**Staphylococcus aureus SAUSA300_2352 (Putative mRNA interferase YoeB)**

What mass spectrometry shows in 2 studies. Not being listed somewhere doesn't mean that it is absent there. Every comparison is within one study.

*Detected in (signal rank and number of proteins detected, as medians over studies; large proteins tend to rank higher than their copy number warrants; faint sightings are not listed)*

cultured cells: no. 1200 of 1900 (2 studies, 1100 to 1200)

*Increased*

6 µM L15 (5 h) vs DMSO, in Staphylococcus aureus USA300 Lac (JE2) cells: 3.1x (n=4)
16 h vs 3 h of growth, in secreted proteins from Staphylococcus aureus USA300 LAC cultures grown in TSB: 2.5x (n=4)